C10orf32-ASMT UPF0693 protein C10orf32, Homo sapiens

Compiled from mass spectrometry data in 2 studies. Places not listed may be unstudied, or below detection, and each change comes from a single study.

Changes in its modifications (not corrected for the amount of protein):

S45 phosphorylation (A0A0B4J1R7): human coronary artery endothelial cells in culture; VEGFA (5 min) vs untreated: quantified only in VEGFA 5 min (n=4)
S45 phosphorylation (A0A0B4J1R7): human coronary artery endothelial cells in culture; VEGFA (15 min) vs untreated: quantified only in VEGFA 15 min (n=4)
S45 phosphorylation (A0A0B4J1R7): human RPE-1 retinal pigment epithelial cells; DYRK1A(WT)-SFB overexpression vs parental: 1.8x lower (n=4)
S45 phosphorylation (A0A0B4J1R7): human RPE-1 retinal pigment epithelial cells; kinase-dead DYRK1A(K188R)-SFB vs wild-type DYRK1A-SFB overexpression: 2x higher (n=4)